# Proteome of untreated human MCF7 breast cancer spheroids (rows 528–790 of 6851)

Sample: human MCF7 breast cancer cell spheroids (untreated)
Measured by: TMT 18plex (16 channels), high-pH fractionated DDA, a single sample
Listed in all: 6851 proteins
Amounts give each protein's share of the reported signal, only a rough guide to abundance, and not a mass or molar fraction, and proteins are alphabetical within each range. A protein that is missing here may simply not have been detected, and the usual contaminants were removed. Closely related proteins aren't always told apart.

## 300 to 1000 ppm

| gene | protein |
| --- | --- |
| AP2B1 | AP-2 complex subunit beta |
| ATAD3A | ATPase family AAA domain-containing protein 3A |
| ATXN2L | Ataxin-2-like protein |
| CTNNB1 | Catenin beta-1 |
| JUP | Junction plakoglobin |
| LUC7L2 | Putative RNA-binding protein Luc7-like 2 |
| NAT10 | RNA cytidine acetyltransferase |
| RABGAP1 | Rab GTPase-activating protein 1 |
| SLC25A11 | Mitochondrial 2-oxoglutarate/malate carrier protein |
| SPAG9 | C-Jun-amino-terminal kinase-interacting protein 4 |
| TCERG1 | Transcription elongation regulator 1 |
| UBE2N | Ubiquitin-conjugating enzyme E2 N |

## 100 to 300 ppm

| gene | name |
| --- | --- |
| ABAT | 4-aminobutyrate aminotransferase, mitochondrial |
| ABCE1 | ATP-binding cassette sub-family E member 1 |
| ABCF1 | ATP-binding cassette sub-family F member 1 |
| ACADVL | Very long-chain specific acyl-CoA dehydrogenase, mitochondrial |
| ADH5 | Alcohol dehydrogenase class-3 |
| AHSA1 | Activator of 90 kDa heat shock protein ATPase homolog 1 |
| ALDH4A1 | Delta-1-pyrroline-5-carboxylate dehydrogenase, mitochondrial |
| ALDH5A1 | Succinate-semialdehyde dehydrogenase, mitochondrial |
| ANP32B | Acidic leucine-rich nuclear phosphoprotein 32 family member B |
| ANXA7 | Annexin A7 |
| AP1M1 | AP-1 complex subunit mu-1 |
| AP2M1 | AP-2 complex subunit mu |
| AP3D1 | AP-3 complex subunit delta-1 |
| APEH | Acylamino-acid-releasing enzyme |
| ARF5 | ADP-ribosylation factor 5 |
| ARHGAP1 | Rho GTPase-activating protein 1 |
| ARHGEF1 | Rho guanine nucleotide exchange factor 1 |
| ARPC1B | Actin-related protein 2/3 complex subunit 1B |
| ARPC3 | Actin-related protein 2/3 complex subunit 3 |
| ASNS | Asparagine synthetase [glutamine-hydrolyzing] |
| ATP5F1B | ATP synthase F(1) complex subunit beta, mitochondrial |
| ATP5F1C | ATP synthase F(1) complex subunit gamma, mitochondrial |
| ATP5MJ | ATP synthase F(0) complex subunit j, mitochondrial |
| BAZ1B | Tyrosine-protein kinase BAZ1B |
| BLVRB | Flavin reductase (NADPH) |
| BOLA2 | BolA-like protein 2 |
| BZW2 | eIF5-mimic protein 1 |
| CAPRIN1 | Caprin-1 |
| CAPZB | F-actin-capping protein subunit beta |
| CCAR1 | Cell division cycle and apoptosis regulator protein 1 |
| CCAR2 | Cell cycle and apoptosis regulator protein 2 |
| CD9 | CD9 antigen |
| CDC42 | Cell division control protein 42 homolog |
| CDH1 | Cadherin-1 |
| CLIC1 | Chloride intracellular channel protein 1 |
| CMBL | Carboxymethylenebutenolidase homolog |
| COX4I1 | Cytochrome c oxidase subunit 4 isoform 1, mitochondrial |
| CPT1A | Carnitine O-palmitoyltransferase 1, liver isoform |
| CPT2 | Carnitine O-palmitoyltransferase 2, mitochondrial |
| CS | Citrate synthase, mitochondrial |
| CUL1 | Cullin-1 |
| CUL2 | Cullin-2 |
| CYFIP1 | Cytoplasmic FMR1-interacting protein 1 |
| DARS2 | Aspartate--tRNA ligase, mitochondrial |
| DBI | Acyl-CoA-binding protein |
| DCXR | L-xylulose reductase |
| DDX42 | ATP-dependent RNA helicase DDX42 |
| DDX6 | Probable ATP-dependent RNA helicase DDX6 |
| DHRS4 | Dehydrogenase/reductase SDR family member 4 |
| DIDO1 | Death-inducer obliterator 1 |
| DNAJA1 | DnaJ homolog subfamily A member 1 |
| DNAJC3 | DnaJ homolog subfamily C member 3 |
| DNAJC7 | DnaJ homolog subfamily C member 7 |
| DNM1L | Dynamin-1-like protein |
| DNMT1 | DNA (cytosine-5)-methyltransferase 1 |
| DYNLL2 | Dynein light chain 2, cytoplasmic |
| EDC4 | Enhancer of mRNA-decapping protein 4 |
| EDF1 | Endothelial differentiation-related factor 1 |
| EIF3F | Eukaryotic translation initiation factor 3 subunit F |
| EIF3J | Eukaryotic translation initiation factor 3 subunit J |
| EIF3L | Eukaryotic translation initiation factor 3 subunit L |
| EIF4G3 | Eukaryotic translation initiation factor 4 gamma 3 |
| EMC1 | ER membrane protein complex subunit 1 |
| EMD | Emerin |
| ENSEMBL:ENSBTAP00000024146 | (Bos taurus) similar to alpha-2-macroglobulin isoform 1 |
| EPHX1 | Epoxide hydrolase 1 |
| ERP29 | Endoplasmic reticulum resident protein 29 |
| ESYT2 | Extended synaptotagmin-2 |
| ETF1 | Eukaryotic peptide chain release factor subunit 1 |
| ETFA | Electron transfer flavoprotein subunit alpha, mitochondrial |
| FARSB | Phenylalanine--tRNA ligase beta subunit |
| FKBP15 | FK506-binding protein 15 |
| FKBP3 | Peptidyl-prolyl cis-trans isomerase FKBP3 |
| FLOT1 | Flotillin-1 |
| FTSJ3 | pre-rRNA 2'-O-ribose RNA methyltransferase FTSJ3 |
| FUBP3 | Far upstream element-binding protein 3 |
| GARS1 | Glycine--tRNA ligase |
| GBE1 | 1,4-alpha-glucan-branching enzyme |
| GFPT1 | Glutamine--fructose-6-phosphate aminotransferase [isomerizing] 1 |
| GLUD1 | Glutamate dehydrogenase 1, mitochondrial |
| GNAS | Guanine nucleotide-binding protein G(s) subunit alpha isoforms XLas |
| GNB2 | Guanine nucleotide-binding protein G(I)/G(S)/G(T) subunit beta-2 |
| GRPEL1 | GrpE protein homolog 1, mitochondrial |
| GSS | Glutathione synthetase |
| GTF3C1 | General transcription factor 3C polypeptide 1 |
| GYS1 | Glycogen [starch] synthase, muscle |
| H2BC13 | Histone H2B type 1-L |
| HADH | Hydroxyacyl-coenzyme A dehydrogenase, mitochondrial |
| HCFC1 | Host cell factor 1 |
| HEXA | Beta-hexosaminidase subunit alpha |
| HEXB | Beta-hexosaminidase subunit beta |
| HMGN1 | Non-histone chromosomal protein HMG-14 |
| HNRNPD | Heterogeneous nuclear ribonucleoprotein D0 |
| HNRNPH1 | Heterogeneous nuclear ribonucleoprotein H |
| HNRNPUL1 | Heterogeneous nuclear ribonucleoprotein U-like protein 1 |
| HPRT1 | Hypoxanthine-guanine phosphoribosyltransferase |
| HSDL2 | Hydroxysteroid dehydrogenase-like protein 2 |
| HTATSF1 | 17S U2 SnRNP complex component HTATSF1 |
| IDE | Insulin-degrading enzyme |
| INPPL1 | Phosphatidylinositol 3,4,5-trisphosphate 5-phosphatase 2 |
| KHDRBS1 | KH domain-containing, RNA-binding, signal transduction-associated protein 1 |
| KLC1 | Kinesin light chain 1 |
| L1RE1 | LINE-1 retrotransposable element ORF1 protein |
| LARS1 | Leucine--tRNA ligase, cytoplasmic |
| LLGL2 | LLGL scribble cell polarity complex component 2 |
| LMAN2 | Vesicular integral-membrane protein VIP36 |
| LRPAP1 | Alpha-2-macroglobulin receptor-associated protein |
| LUC7L3 | Luc7-like protein 3 |
| MAGOH | Protein mago nashi homolog |
| MARS1 | Methionine--tRNA ligase, cytoplasmic |
| MCCC2 | Methylcrotonoyl-CoA carboxylase beta chain, mitochondrial |
| MESD | LRP chaperone MESD |
| MT-CO2 | Cytochrome c oxidase subunit 2 |
| MTDH | Protein LYRIC |
| MYL12B | Myosin regulatory light chain 12B |
| MYO1B | Unconventional myosin-Ib |
| MYO1C | Unconventional myosin-Ic |
| NAGK | N-acetyl-D-glucosamine kinase |
| NANS | N-acetylneuraminate-9-phosphate synthase |
| NCKAP1 | Nck-associated protein 1 |
| NIBAN2 | Protein Niban 2 |
| NIPSNAP1 | Protein NipSnap homolog 1 |
| NMD3 | 60S ribosomal export protein NMD3 |
| NME1 | Nucleoside diphosphate kinase A |
| NNT | NAD(P) transhydrogenase, mitochondrial |
| NOMO3 | BOS complex subunit NOMO3 |
| NOP58 | Nucleolar protein 58 |
| NSUN2 | RNA cytosine C(5)-methyltransferase NSUN2 |
| NT5DC1 | 5'-nucleotidase domain-containing protein 1 |
| NUCB1 | Nucleobindin-1 |
| NUP210 | Nuclear pore membrane glycoprotein 210 |
| NUP93 | Nuclear pore complex protein Nup93 |
| OSBP | Oxysterol-binding protein 1 |
| OTUB1 | Ubiquitin thioesterase OTUB1 |
| PABPC4 | Polyadenylate-binding protein 4 |
| PAK2 | Serine/threonine-protein kinase PAK 2 |
| PCK2 | Phosphoenolpyruvate carboxykinase [GTP], mitochondrial |
| PDS5A | Sister chromatid cohesion protein PDS5 homolog A |
| PDXDC1 | Pyridoxal-dependent decarboxylase domain-containing protein 1 |
| PES1 | Pescadillo homolog |
| PGM2 | Phosphopentomutase |
| PGRMC1 | Membrane-associated progesterone receptor component 1 |
| PHGDH | D-3-phosphoglycerate dehydrogenase |
| PICALM | Phosphatidylinositol-binding clathrin assembly protein |
| PITRM1 | Presequence protease, mitochondrial |
| PLCG1 | 1-phosphatidylinositol 4,5-bisphosphate phosphodiesterase gamma-1 |
| PLIN3 | Perilipin-3 |
| PNN | Pinin |
| PPM1G | Protein phosphatase 1G |
| PPME1 | Protein phosphatase methylesterase 1 |
| PPP5C | Serine/threonine-protein phosphatase 5 |
| PPP6R3 | Serine/threonine-protein phosphatase 6 regulatory subunit 3 |
| PRKACA | cAMP-dependent protein kinase catalytic subunit alpha |
| PRKCD | Protein kinase C delta type |
| PRMT1 | Protein arginine N-methyltransferase 1 |
| PRPF3 | U4/U6 small nuclear ribonucleoprotein Prp3 |
| PRRC2C | Protein PRRC2C |
| PSMB5 | Proteasome subunit beta type-5 |
| PSMC2 | 26S proteasome regulatory subunit 7 |
| PSMC4 | 26S proteasome regulatory subunit 6B |
| PSMC6 | 26S proteasome regulatory subunit 10B |
| PSMD3 | 26S proteasome non-ATPase regulatory subunit 3 |
| PSMD5 | 26S proteasome non-ATPase regulatory subunit 5 |
| PTPN11 | Tyrosine-protein phosphatase non-receptor type 11 |
| PUF60 | Poly(U)-binding-splicing factor PUF60 |
| RAB1B | Ras-related protein Rab-1B |
| RAB2A | Ras-related protein Rab-2A |
| RALY | RNA-binding protein Raly |
| RBM14 | RNA-binding protein 14 |
| RHOA | Transforming protein RhoA |
| RNF20 | E3 ubiquitin-protein ligase BRE1A |
| RNF213 | E3 ubiquitin-protein ligase RNF213 |
| RNPEP | Aminopeptidase B |
| RO60 | RNA-binding protein RO60 |
| RPL19 | Large ribosomal subunit protein eL19 |
| RPL26 | Large ribosomal subunit protein uL24 |
| RPL28 | Large ribosomal subunit protein eL28 |
| RPL30 | Large ribosomal subunit protein eL30 |
| RPL36A | Large ribosomal subunit protein eL42 |
| RPL5 | Large ribosomal subunit protein uL18 |
| RPL9 | Large ribosomal subunit protein uL6 |
| RPS21 | Small ribosomal subunit protein eS21 |
| RPS24 | Small ribosomal subunit protein eS24 |
| RPS28 | Small ribosomal subunit protein eS28 |
| RPS8 | Small ribosomal subunit protein eS8 |
| RTCB | RNA-splicing ligase RtcB homolog |
| RUVBL2 | RuvB-like 2 |
| SAFB2 | Scaffold attachment factor B2 |
| SAP18 | Histone deacetylase complex subunit SAP18 |
| SART1 | U4/U6.U5 tri-snRNP-associated protein 1 |
| SART3 | Spliceosome associated factor 3, U4/U6 recycling protein |
| SCP2 | Sterol carrier protein 2 |
| SCRIB | Protein scribble homolog |
| SDHA | Succinate dehydrogenase [ubiquinone] flavoprotein subunit, mitochondrial |
| SEC22B | Vesicle-trafficking protein SEC22b |
| SELENBP1 | Methanethiol oxidase |
| SEPTIN7 | Septin-7 |
| SERPINB1 | Leukocyte elastase inhibitor |
| SF3A1 | Splicing factor 3A subunit 1 |
| SFXN1 | Sideroflexin-1 |
| SH3GLB2 | Endophilin-B2 |
| SIN3A | Paired amphipathic helix protein Sin3a |
| SKP1 | S-phase kinase-associated protein 1 |
| SLC25A13 | Electrogenic aspartate/glutamate antiporter SLC25A13, mitochondrial |
| SLK | STE20-like serine/threonine-protein kinase |
| SNRPA | U1 small nuclear ribonucleoprotein A |
| SNRPD2 | Small nuclear ribonucleoprotein Sm D2 |
| SNX3 | Sorting nexin-3 |
| SNX6 | Sorting nexin-6 |
| SOD1 | Superoxide dismutase [Cu-Zn] |
| SON | Protein SON |
| SQOR | Sulfide:quinone oxidoreductase, mitochondrial |
| SRP14 | Signal recognition particle 14 kDa protein |
| SRP54 | Signal recognition particle subunit SRP54 |
| SRP68 | Signal recognition particle subunit SRP68 |
| SRP72 | Signal recognition particle subunit SRP72 |
| SRSF10 | Serine/arginine-rich splicing factor 10 |
| SRSF2 | Serine/arginine-rich splicing factor 2 |
| SRSF3 | Serine/arginine-rich splicing factor 3 |
| STT3A | Dolichyl-diphosphooligosaccharide--protein glycosyltransferase subunit STT3A |
| SUCLG2 | Succinate--CoA ligase [GDP-forming] subunit beta, mitochondrial |
| SUPT6H | Transcription elongation factor SPT6 |
| TBRG4 | FAST kinase domain-containing protein 4 |
| TJP1 | Tight junction protein 1 |
| TJP2 | Tight junction protein 2 |
| TMED10 | Transmembrane emp24 domain-containing protein 10 |
| TMED9 | Transmembrane emp24 domain-containing protein 9 |
| TMEM43 | Transmembrane protein 43 |
| TMPO | Lamina-associated polypeptide 2, isoform alpha |
| TMX1 | Thioredoxin-related transmembrane protein 1 |
| TNKS1BP1 | 182 kDa tankyrase-1-binding protein |
| TNPO1 | Transportin-1 |
| TPM3 | Tropomyosin alpha-3 chain |
| TRIP11 | Thyroid receptor-interacting protein 11 |
| TXLNA | Alpha-taxilin |
| UBA6 | Ubiquitin-like modifier-activating enzyme 6 |
| UBE2L3 | Ubiquitin-conjugating enzyme E2 L3 |
| UQCRB | Cytochrome b-c1 complex subunit 7 |
| USO1 | General vesicular transport factor p115 |
| USP15 | Ubiquitin carboxyl-terminal hydrolase 15 |
| USP9X | Ubiquitin carboxyl-terminal hydrolase 9X |
| UTRN | Utrophin |
| VAPA | Vesicle-associated membrane protein-associated protein A |
| VDAC2 | Non-selective voltage-gated ion channel VDAC2 |
| VPS35 | Vacuolar protein sorting-associated protein 35 |
| XRN2 | 5'-3' exoribonuclease 2 |
| YBX1 | Y-box-binding protein 1 |
| YLPM1 | YLP motif-containing protein 1 |
| YWHAB | 14-3-3 protein beta/alpha |
| YWHAH | 14-3-3 protein eta |
| ZMYND8 | MYND-type zinc finger-containing chromatin reader ZMYND8 |